== Os01g0952600, beta-galactosidase in Oryza sativa ==

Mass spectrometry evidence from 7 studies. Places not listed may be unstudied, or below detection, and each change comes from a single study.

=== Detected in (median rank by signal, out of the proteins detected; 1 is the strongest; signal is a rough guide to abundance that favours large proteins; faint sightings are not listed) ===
- cultured cells; #530 of 1900 (1 study)
- seedling; #800 of 4200 (1 study)
- shoot (Oryza sativa with Rhizoctonia solani); #840 of 4300 (1 study)
- shoot; #840 of 4300 (1 study)
- leaf; #1400 of 7700 (4 studies, 540 to 3400)
- seed; #2000 of 6000 (1 study)

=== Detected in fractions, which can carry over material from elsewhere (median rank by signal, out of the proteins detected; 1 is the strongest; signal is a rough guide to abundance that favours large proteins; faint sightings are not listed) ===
- shoot, extracellular vesicles; #970 of 3900 (1 study)

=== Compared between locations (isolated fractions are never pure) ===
- seed vs leaf [Oryza sativa]: 2× lower (n=3)